## Citropten

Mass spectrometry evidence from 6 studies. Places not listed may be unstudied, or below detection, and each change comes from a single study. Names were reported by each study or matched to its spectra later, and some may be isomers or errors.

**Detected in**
* fruit flesh (Citrus aurantiifolia) — 1 study
* dried fruit (Citrus limon) — 1 study
* fruit peel (Citrus limon) — 1 study
* fruit peel (Citrus paradisi) — 1 study
* fruit peel (Citrus x meyeri) — 1 study
* fruit peel (Citrus x paradisi) — 1 study
* fig jam (food metagenome) — 1 study
* fruit juice (food metagenome) — 1 study
* beverage (various beverage source organisms) — 1 study